Proteome of the human T47D luminal breast cancer cell line [1-279 of 5582]

T47D is a luminal breast cancer line that expresses oestrogen and progesterone receptors but not amplified HER2, and it grows with epithelial morphology. Cells were cultured as monolayers in RPMI-1640 with fetal bovine serum and lysed whole for TMT-labelled proteomics.

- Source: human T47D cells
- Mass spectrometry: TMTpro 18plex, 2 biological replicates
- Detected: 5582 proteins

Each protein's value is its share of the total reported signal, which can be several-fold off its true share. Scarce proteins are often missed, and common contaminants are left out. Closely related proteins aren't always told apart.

symbol,abundance (ppm)
AHNAK,7900
PRKDC,5000
KRT8,4100
FASN,3800
GAPDH,3300
DYNC1H1,3200
GCN1,2900
NPEPPS,2900
PLEC,2700
KRT18,2700
KRT19,2200
H4C1,2100
PKM,2100
LRPPRC,2000
EEF2,2000
GSTM3,2000
PGK1,2000
MYOF,1900
PPIA,1900
MYH9,1900
HSPA8,1900
CLTC,1800
HSPD1,1800
HSP90B1,1700
ENO1,1600
SPTAN1,1600
TFRC,1600
DSP,1600
NPM1,1500
HUWE1,1500
UBA1,1500
HSP90AA1,1500
ACLY,1400
MTHFD1,1400
SYNE2,1400
IDH2,1400
CAND1,1400
EEF1A1,1400
ANXA6,1400
FKBP4,1400
HSPA5,1400
RPL4,1300
CKAP5,1300
MDH2,1300
NCL,1300
SLC25A3,1300
COPB1,1300
SNRNP200,1300
FLNB,1300
PFN1,1300
CFL1,1300
COPA,1300
KTN1,1200
PRPF8,1200
PARP1,1200
EPRS1,1200
XRCC6,1200
ATP5F1B,1200
KPNB1,1200
NUMA1,1200
VIM,1200
P4HB,1200
EPPK1,1200
LMNA,1200
NNT,1200
CSE1L,1200
CALR,1100
EIF4G1,1100
VCP,1100
H1-5,1100
XPO1,1100
HSP90AB1,1100
PDCD6IP,1100
TAGLN2,1100
RANBP2,1100
STIP1,1100
ANXA2,1100
GART,1100
DDB1,1100
HNRNPU,1100
DHX9,1000
ATIC,1000
OPA1,1000
ACTB,1000
ACACA,1000
CTNNA1,1000
CCT5,1000
TLN1,1000
XRCC5,1000
PAK2,1000
HSPA1B,1000
TPR,1000
ALDOA,1000
RRP12,1000
TKFC,1000
UBR4,1000
ECPAS,990
RARS1,990
LRBA,980
FLNA,970
VCL,960
IQGAP1,950
TXN,950
NSF,950
PDCD4,950
TKT,940
TP53I3,940
HNRNPC,940
HSD17B4,930
DDX1,910
PDIA3,910
NOLC1,900
HYOU1,890
CCT2,890
EIF3A,880
HNRNPK,870
XPOT,860
GDI2,850
H2BC12L,850
HADHA,840
RPS2,840
AARS1,840
COPB2,830
EFTUD2,830
SLC3A2,830
HSPA9,820
RPLP0,820
ETF1,820
TNKS1BP1,810
AHCY,810
PDIA4,810
CCT3,800
GOLGB1,800
CCT7,800
PPIB,800
PDS5A,790
MYO1C,790
PSMD2,780
TRRAP,780
HSPA4,780
SF3B3,780
RPSA,780
CAD,770
TALDO1,770
ATP5F1A,770
HNRNPM,770
NHERF1,770
LDHA,760
MCM2,760
CCT8,750
ARCN1,750
TOP2B,750
TRMT10C,750
TCP1,750
CCT6A,750
CNOT1,740
LETM1,740
RACK1,740
RPS3,740
VDAC1,740
CCT4,740
CTSD,740
HDLBP,740
EEF1G,730
RAB7A,730
VARS1,730
PGAM1,730
GMPS,730
YARS1,720
NLRP2,720
EEA1,720
DDX21,720
RUVBL1,720
ALDH6A1,720
DLAT,720
TOMM70,720
GOLGA3,710
IMPDH2,710
KARS1,710
JUP,700
CUL4B,700
PRDX6,700
HEATR1,700
PA2G4,700
RPS3A,700
EFHD1,700
CCAR2,690
G6PD,690
ACO2,690
YWHAZ,690
ALDH18A1,690
RECQL,680
HSPB1,680
NUP205,680
RPN1,680
RNF213,680
VDAC3,680
GANAB,680
XPO5,680
SEC24C,670
PSMD1,670
DIAPH1,670
SMC2,670
PRDX1,670
RRBP1,670
GTF2I,670
TPI1,670
RPS9,670
IPO5,670
MYO6,670
TOP2A,660
HK1,660
SRP72,660
CSDE1,660
SCFD1,660
SMC1A,650
RPL7A,650
SF3B2,650
AP1B1,650
RUVBL2,650
TCOF1,650
IMMT,650
RPL7,650
AP2A1,650
GSN,650
QARS1,640
OGDH,640
IARS2,640
PSMD11,640
SLC25A5,640
GSTK1,640
RPS4X,640
EIF5A,640
PSMC2,640
HSD17B10,630
VPS35,630
TARS1,630
MYO1D,630
ACADVL,630
RPS16,620
GFM1,620
GOT1,620
LARS1,620
ALDH7A1,620
SUPT16H,610
ALDH9A1,610
AP3B1,610
SEC16A,610
TRIP11,610
MON2,610
APEH,610
PCNA,610
ATP2A2,610
MKI67,610
NCAPD2,610
RAB3GAP2,600
SMC4,600
OAS3,600
AP3D1,600
DNM1L,600
SEPTIN9,600
EIF4G2,600
ADAR,600
PFKP,600
VDAC2,590
ALDH2,590
S100A11,590
MACF1,590
EIF5B,590
SRPRA,590
MACROH2A1,590
SND1,590
TRIM28,580
KRT7,580
GTPBP4,580
MCM5,580
SF3B1,580
ANXA5,580
PDCD11,570

The simple-epithelial keratins KRT8, KRT18 and KRT19 are among the most abundant proteins, as expected for a luminal carcinoma line. FKBP4, a co-chaperone of steroid hormone receptors, and the transferrin receptor also rank highly.